# Gallus gallus TSC2 – TSC complex subunit 2

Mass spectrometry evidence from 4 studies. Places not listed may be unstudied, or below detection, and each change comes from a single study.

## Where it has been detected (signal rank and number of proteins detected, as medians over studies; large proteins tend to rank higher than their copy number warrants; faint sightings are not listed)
midbrain — rank 2000 of 5800 (1 study)
brain — rank 2200 of 6300 (1 study)
DT40 cells — rank 3100 of 6100 (1 study)

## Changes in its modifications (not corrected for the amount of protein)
S1365 phosphorylation (A0A1D5PCW5): 4 h incubation at 37.8 °C vs diapause [chicken embryos (blastoderm)]: 1.9x higher (n=3)